## 3-oxoacyl-(Acyl-carrier-protein) reductase (RHTO_03917), Rhodotorula toruloides

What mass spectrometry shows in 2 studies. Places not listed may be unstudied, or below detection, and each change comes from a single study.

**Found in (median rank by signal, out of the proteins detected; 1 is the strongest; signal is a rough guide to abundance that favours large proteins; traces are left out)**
* cultured cells; #610 of 3100 (1 study)

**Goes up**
* Rhodotorula toruloides CBS 14 cells grown in batch bioreactor cultures under nitrogen limitation; xylose vs glucose as sole carbon source: 2.2x (n=3)
* Rhodotorula toruloides cells grown on xylose in batch bioreactors; 120 h stationary phase vs 48 h exponential phase: 1.6x (n=3)